== Escherichia coli aat – Leucyl/phenylalanyl-tRNA--protein transferase [P0A8P1] ==

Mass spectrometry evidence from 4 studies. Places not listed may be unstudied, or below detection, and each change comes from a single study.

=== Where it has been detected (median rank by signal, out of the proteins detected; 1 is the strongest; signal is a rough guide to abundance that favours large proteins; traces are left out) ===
  biofilm: #1700 of 2500 (1 study)

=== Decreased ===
  tolC ybjP double deletion vs wild type, exponential phase [Escherichia coli BW25113 cells grown in Mueller Hinton broth, exponential phase]: 1.9x (n=3)
  tolC ybjP double deletion vs wild type, stationary phase [Escherichia coli BW25113 cells grown in Mueller Hinton broth, stationary phase]: 2.8x (n=3)
  Resc4 expression vs natural metC expression [soluble fraction of E. coli delta metC cells grown in minimal medium to stationary phase]: 1.5x (n=3)

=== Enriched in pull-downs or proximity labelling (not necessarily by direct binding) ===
  probe A-PM-P2 50 µM vs DMSO [probe-labelled Escherichia coli K-12 cells, avidin pull-down]: 5.5x (n=4)